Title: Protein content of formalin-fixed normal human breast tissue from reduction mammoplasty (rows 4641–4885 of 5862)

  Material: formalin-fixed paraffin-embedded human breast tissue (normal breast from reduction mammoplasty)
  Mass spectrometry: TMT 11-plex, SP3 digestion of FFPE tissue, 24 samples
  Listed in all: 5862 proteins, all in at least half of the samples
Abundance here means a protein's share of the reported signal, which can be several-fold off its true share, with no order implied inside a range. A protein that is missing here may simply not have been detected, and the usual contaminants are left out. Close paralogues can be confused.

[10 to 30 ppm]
gene,accession,protein
CNRIP1,Q96F85,CB1 cannabinoid receptor-interacting protein 1
IRAK4,Q9NWZ3,Interleukin-1 receptor-associated kinase 4
MAEA,Q7L5Y9,E3 ubiquitin-protein transferase MAEA
PTPRK,Q15262,Receptor-type tyrosine-protein phosphatase kappa
SAP30,O75446,Histone deacetylase complex subunit SAP30
SLC35B2,Q8TB61,Adenosine 3'-phospho 5'-phosphosulfate transporter 1
SMAP1,Q8IYB5,Stromal membrane-associated protein 1
UNC119B,A6NIH7,Protein unc-119 homolog B
VARS2,Q5ST30,"Valine--tRNA ligase, mitochondrial"

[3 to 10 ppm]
gene,accession,name
ACP2,P11117,Lysosomal acid phosphatase
ADA2,Q9NZK5,Adenosine deaminase 2
AGFG2,O95081,Arf-GAP domain and FG repeat-containing protein 2
AGPAT3,Q9NRZ7,1-acyl-sn-glycerol-3-phosphate acyltransferase gamma
ALPL,P05186,"Alkaline phosphatase, tissue-nonspecific isozyme"
ANAPC7,Q9UJX3,Anaphase-promoting complex subunit 7
ANK2,Q01484,Ankyrin-2
ANKRD44,Q8N8A2,Serine/threonine-protein phosphatase 6 regulatory ankyrin repeat subunit B
ANO10,Q9NW15,Anoctamin-10
ANTXR1,Q9H6X2,Anthrax toxin receptor 1
AP5Z1,O43299,AP-5 complex subunit zeta-1
APOBR,Q0VD83,Apolipoprotein B receptor
ARB2A,Q8WUF8,Cotranscriptional regulator ARB2A
ARHGAP30,Q7Z6I6,Rho GTPase-activating protein 30
ARHGEF11,O15085,Rho guanine nucleotide exchange factor 11
ARHGEF5,Q12774,Rho guanine nucleotide exchange factor 5
ARID1B,Q8NFD5,AT-rich interactive domain-containing protein 1B
ATAD3B,Q5T9A4,ATPase family AAA domain-containing protein 3B
ATF7IP,Q6VMQ6,Activating transcription factor 7-interacting protein 1
ATP2C1,P98194,Calcium-transporting ATPase type 2C member 1
BCAR1,P56945,Breast cancer anti-estrogen resistance protein 1
BRAT1,Q6PJG6,Integrator complex assembly factor BRAT1
BRD7,Q9NPI1,Bromodomain-containing protein 7
BRMS1L,Q5PSV4,Breast cancer metastasis-suppressor 1-like protein
BUD13,Q9BRD0,BUD13 homolog
C19orf25,Q9UFG5,UPF0449 protein C19orf25
C2orf49,Q9BVC5,Ashwin
CAMK1D,Q8IU85,Calcium/calmodulin-dependent protein kinase type 1D
CBL,P22681,E3 ubiquitin-protein ligase CBL
CCDC25,Q86WR0,Coiled-coil domain-containing protein 25
CD80,P33681,T-lymphocyte activation antigen CD80
CDYL,Q9Y232,Chromodomain Y-like protein
CEP170B,Q9Y4F5,Centrosomal protein of 170 kDa protein B
CFP,P27918,Properdin
CIC,Q96RK0,Protein capicua homolog
CIZ1,Q9ULV3,Cip1-interacting zinc finger protein
CLEC3A,O75596,C-type lectin domain family 3 member A
CMC2,Q9NRP2,COX assembly mitochondrial protein 2 homolog
CNOT2,Q9NZN8,CCR4-NOT transcription complex subunit 2
COBLL1,Q53SF7,Cordon-bleu protein-like 1
COL10A1,Q03692,Collagen alpha-1(X) chain
COLEC12,Q5KU26,Collectin-12
COQ9,O75208,"Ubiquinone biosynthesis protein COQ9, mitochondrial"
CPXM1,Q96SM3,Probable carboxypeptidase X1
CRELD2,Q6UXH1,Protein disulfide isomerase CRELD2
CTBS,Q01459,Di-N-acetylchitobiase
CXXC5,Q7LFL8,CXXC-type zinc finger protein 5
CYHR1,Q6ZMK1,Cysteine and histidine-rich protein 1
DCP1A,Q9NPI6,mRNA-decapping enzyme 1A
DDX49,Q9Y6V7,Probable ATP-dependent RNA helicase DDX49
DDX55,Q8NHQ9,ATP-dependent RNA helicase DDX55
DEPTOR,Q8TB45,DEP domain-containing mTOR-interacting protein
DERPC,P0CG12,Decreased expression in renal and prostate cancer protein
DGCR8,Q8WYQ5,Microprocessor complex subunit DGCR8
DKK1,O94907,Dickkopf-related protein 1
DNAJB12,Q9NXW2,DnaJ homolog subfamily B member 12
DNAJC17,Q9NVM6,DnaJ homolog subfamily C member 17
DNMT3A,Q9Y6K1,DNA (cytosine-5)-methyltransferase 3A
DOCK9,Q9BZ29,Dedicator of cytokinesis protein 9
DOK2,O60496,Docking protein 2
DPCD,Q9BVM2,Protein DPCD
EHD3,Q9NZN3,EH domain-containing protein 3
EIF4E2,O60573,Eukaryotic translation initiation factor 4E type 2
EMC4,Q5J8M3,ER membrane protein complex subunit 4
EMC6,Q9BV81,ER membrane protein complex subunit 6
ERGIC2,Q96RQ1,Endoplasmic reticulum-Golgi intermediate compartment protein 2
FCGR2C,P31995,Low affinity immunoglobulin gamma Fc region receptor II-c
GATA3,P23771,Trans-acting T-cell-specific transcription factor GATA-3
GATB,O75879,"Glutamyl-tRNA(Gln) amidotransferase subunit B, mitochondrial"
GFPT2,O94808,Glutamine--fructose-6-phosphate aminotransferase [isomerizing] 2
GGA2,Q9UJY4,ADP-ribosylation factor-binding protein GGA2
GIMAP8,Q8ND71,GTPase IMAP family member 8
GINS4,Q9BRT9,DNA replication complex GINS protein SLD5
GON7,Q9BXV9,EKC/KEOPS complex subunit GON7
GPR89B,P0CG08,Golgi pH regulator B
GPT2,Q8TD30,Alanine aminotransferase 2
GSTT1,P30711,Glutathione S-transferase theta-1
HCCS,P53701,Holocytochrome c-type synthase
HDAC3,O15379,Histone deacetylase 3
HDAC7,Q8WUI4,Histone deacetylase 7
HS2ST1,Q7LGA3,Heparan sulfate 2-O-sulfotransferase 1
HSPA13,P48723,Heat shock 70 kDa protein 13
HSPA1L,P34931,Heat shock 70 kDa protein 1-like
HYPK,Q9NX55,Huntingtin-interacting protein K
IFI44,Q8TCB0,Interferon-induced protein 44
IGF1R,P08069,Insulin-like growth factor 1 receptor
IGFBP3,P17936,Insulin-like growth factor-binding protein 3
IGLV9-49,A0A0B4J1Y8,Immunoglobulin lambda variable 9-49
IMUP,Q9GZP8,Immortalization up-regulated protein
INPP4A,Q96PE3,Inositol polyphosphate-4-phosphatase type I A
INPP4B,O15327,Inositol polyphosphate 4-phosphatase type II
INTS6,Q9UL03,Integrator complex subunit 6
IPO11,Q9UI26,Importin-11
IREB2,P48200,Iron-responsive element-binding protein 2
IRF3,Q14653,Interferon regulatory factor 3
ISCA2,Q86U28,"Iron-sulfur cluster assembly 2 homolog, mitochondrial"
ITGAL,P20701,Integrin alpha-L
ITM2B,Q9Y287,Integral membrane protein 2B
ITSN2,Q9NZM3,Intersectin-2
KAT2A,Q92830,Histone acetyltransferase KAT2A
KDM5C,P41229,Lysine-specific demethylase 5C
KMT2A,Q03164,Histone-lysine N-methyltransferase 2A
LACTB,P83111,"Serine beta-lactamase-like protein LACTB, mitochondrial"
LDLRAP1,Q5SW96,Low density lipoprotein receptor adapter protein 1
LHFPL6,Q9Y693,LHFPL tetraspan subfamily member 6 protein
LLPH,Q9BRT6,Protein LLP homolog
LRP2,P98164,Low-density lipoprotein receptor-related protein 2
LYRM7,Q5U5X0,Complex III assembly factor LYRM7
MAFF,Q9ULX9,Transcription factor MafF
MAP2K4,P45985,Dual specificity mitogen-activated protein kinase kinase 4
MAP2K7,O14733,Dual specificity mitogen-activated protein kinase kinase 7
MCEE,Q96PE7,"Methylmalonyl-CoA epimerase, mitochondrial"
MECR,Q9BV79,"Enoyl-[acyl-carrier-protein] reductase, mitochondrial"
METTL1,Q9UBP6,tRNA (guanine-N(7)-)-methyltransferase
MICALL2,Q8IY33,MICAL-like protein 2
MIEN1,Q9BRT3,Migration and invasion enhancer 1
MIER1,Q8N108,Mesoderm induction early response protein 1
MLLT1,Q03111,Protein ENL
MMAB,Q96EY8,Corrinoid adenosyltransferase MMAB
MNAT1,P51948,CDK-activating kinase assembly factor MAT1
MOB3A,Q96BX8,MOB kinase activator 3A
MRGBP,Q9NV56,MRG/MORF4L-binding protein
MRPL42,Q9Y6G3,Large ribosomal subunit protein mL42
MRPS10,P82664,Small ribosomal subunit protein uS10m
MSMP,Q1L6U9,Prostate-associated microseminoprotein
MT-ATP8,P03928,ATP synthase F(0) complex subunit 8
MTFR1L,Q9H019,Mitochondrial fission regulator 1-like
MTIF3,Q9H2K0,"Translation initiation factor IF-3, mitochondrial"
MTM1,Q13496,Myotubularin
NAA16,Q6N069,"N-alpha-acetyltransferase 16, NatA auxiliary subunit"
NAAA,Q02083,N-acylethanolamine-hydrolyzing acid amidase
NANOG,Q9H9S0,Homeobox protein NANOG
NCALD,P61601,Neurocalcin-delta
NDE1,Q9NXR1,Nuclear distribution protein nudE homolog 1
NEPRO,Q6NW34,Nucleolus and neural progenitor protein
NFATC2IP,Q8NCF5,NFATC2-interacting protein
NGDN,Q8NEJ9,Neuroguidin
NHLRC3,Q5JS37,NHL repeat-containing protein 3
NOA1,Q8NC60,Nitric oxide-associated protein 1
NOL9,Q5SY16,Polynucleotide 5'-hydroxyl-kinase NOL9
NUDT16,Q96DE0,U8 snoRNA-decapping enzyme
NUDT19,A8MXV4,Acyl-coenzyme A diphosphatase NUDT19
NUDT4,Q9NZJ9,Diphosphoinositol polyphosphate phosphohydrolase 2
NUP188,Q5SRE5,Nucleoporin NUP188
OCLN,Q16625,Occludin
OSBPL10,Q9BXB5,Oxysterol-binding protein-related protein 10
OSBPL5,Q9H0X9,Oxysterol-binding protein-related protein 5
OSTC,Q9NRP0,Oligosaccharyltransferase complex subunit OSTC
OXA1L,Q15070,Mitochondrial inner membrane protein OXA1L
OXSM,Q9NWU1,"3-oxoacyl-[acyl-carrier-protein] synthase, mitochondrial"
PATL1,Q86TB9,Protein PAT1 homolog 1
PCBP3,P57721,Poly(rC)-binding protein 3
PDF,Q9HBH1,"Peptide deformylase, mitochondrial"
PHC3,Q8NDX5,Polyhomeotic-like protein 3
PLA2G4A,P47712,Cytosolic phospholipase A2
POLR3D,P05423,DNA-directed RNA polymerase III subunit RPC4
PPP6R1,Q9UPN7,Serine/threonine-protein phosphatase 6 regulatory subunit 1
PREPL,Q4J6C6,Prolyl endopeptidase-like
PRKCI,P41743,Protein kinase C iota type
PRKD2,Q9BZL6,Serine/threonine-protein kinase D2
PTGIS,Q16647,Prostacyclin synthase
PTGR3,Q8N4Q0,Prostaglandin reductase 3
PTPN9,P43378,Tyrosine-protein phosphatase non-receptor type 9
RAB6B,Q9NRW1,Ras-related protein Rab-6B
RABAC1,Q9UI14,Prenylated Rab acceptor protein 1
RAI1,Q7Z5J4,Retinoic acid-induced protein 1
RBM7,Q9Y580,RNA-binding protein 7
RBMS2,Q15434,"RNA-binding motif, single-stranded-interacting protein 2"
RIMOC1,A6NDU8,RAB7A-interacting MON1-CCZ1 complex subunit 1
RIPK1,Q13546,Receptor-interacting serine/threonine-protein kinase 1
RNF113A,O15541,E3 ubiquitin-protein ligase RNF113A
RNF7,Q9UBF6,RING-box protein 2
RPP40,O75818,Ribonuclease P protein subunit p40
RRP36,Q96EU6,Ribosomal RNA processing protein 36 homolog
RSL24D1,Q9UHA3,Probable ribosome biogenesis protein RLP24
RSRC1,Q96IZ7,Serine/Arginine-related protein 53
SCO2,O43819,"Protein SCO2 homolog, mitochondrial"
SDCBP,O00560,Syntenin-1
SELENOS,Q9BQE4,Selenoprotein S
SENP3,Q9H4L4,Sentrin-specific protease 3
SHOC2,Q9UQ13,Leucine-rich repeat protein SHOC-2
SHPK,Q9UHJ6,Sedoheptulokinase
SLC12A7,Q9Y666,Solute carrier family 12 member 7
SLC16A3,O15427,Monocarboxylate transporter 4
SLC25A19,Q9HC21,Mitochondrial thiamine pyrophosphate carrier
SMG8,Q8ND04,Nonsense-mediated mRNA decay factor SMG8
SMPD4,Q9NXE4,Sphingomyelin phosphodiesterase 4
SNUPN,O95149,Snurportin-1
SPOUT1,Q5T280,28S rRNA (uridine-N(3))-methyltransferase
SRA1,Q9HD15,Steroid receptor RNA activator 1
SSU72,Q9NP77,RNA polymerase II subunit A C-terminal domain phosphatase SSU72
STAM,Q92783,Signal transducing adapter molecule 1
STRN4,Q9NRL3,Striatin-4
SULF1,Q8IWU6,Extracellular sulfatase Sulf-1
SYNPO,Q8N3V7,Synaptopodin
SYNRG,Q9UMZ2,Synergin gamma
TACC3,Q9Y6A5,Transforming acidic coiled-coil-containing protein 3
TANC1,Q9C0D5,Protein TANC1
TFB1M,Q8WVM0,"Dimethyladenosine transferase 1, mitochondrial"
TFB2M,Q9H5Q4,"Dimethyladenosine transferase 2, mitochondrial"
THNSL1,Q8IYQ7,Threonine synthase-like 1
THOC7,Q6I9Y2,THO complex subunit 7
TK2,O00142,"Thymidine kinase 2, mitochondrial"
TMEM165,Q9HC07,Putative divalent cation/proton antiporter TMEM165
TMEM30A,Q9NV96,Cell cycle control protein 50A
TMEM41A,Q96HV5,Transmembrane protein 41A
TMEM97,Q5BJF2,Sigma intracellular receptor 2
TOM1L2,Q6ZVM7,TOM1-like protein 2
TOR1B,O14657,Torsin-1B
TP53I11,O14683,Tumor protein p53-inducible protein 11
TPRKB,Q9Y3C4,EKC/KEOPS complex subunit TPRKB
TRAPPC1,Q9Y5R8,Trafficking protein particle complex subunit 1
TRAPPC13,A5PLN9,Trafficking protein particle complex subunit 13
TRIM2,Q9C040,Tripartite motif-containing protein 2
TRIM24,O15164,Transcription intermediary factor 1-alpha
TSC2,P49815,Tuberin
TSEN34,Q9BSV6,tRNA-splicing endonuclease subunit Sen34
TTC27,Q6P3X3,Tetratricopeptide repeat protein 27
TXNL4A,P83876,Thioredoxin-like protein 4A
UBE2D1,P51668,Ubiquitin-conjugating enzyme E2 D1
UBE2E3,Q969T4,Ubiquitin-conjugating enzyme E2 E3
UBL5,Q9BZL1,Ubiquitin-like protein 5
UBP1,Q9NZI7,Upstream-binding protein 1
UHRF2,Q96PU4,E3 ubiquitin-protein ligase UHRF2
UNK,Q9C0B0,RING finger protein unkempt homolog
UQCC1,Q9NVA1,Ubiquinol-cytochrome c reductase complex assembly factor 1
UTP6,Q9NYH9,U3 small nucleolar RNA-associated protein 6 homolog
VPS41,P49754,Vacuolar protein sorting-associated protein 41 homolog
VSNL1,P62760,Visinin-like protein 1
XCL2,Q9UBD3,Cytokine SCM-1 beta
ZDHHC5,Q9C0B5,Palmitoyltransferase ZDHHC5
ZNF579,Q8NAF0,Zinc finger protein 579
ZNF593,O00488,Zinc finger protein 593
ZNF768,Q9H5H4,Zinc finger protein 768
ZNF787,Q6DD87,Zinc finger protein 787
ZNG1B,Q8IUF1,Zinc-regulated GTPase metalloprotein activator 1B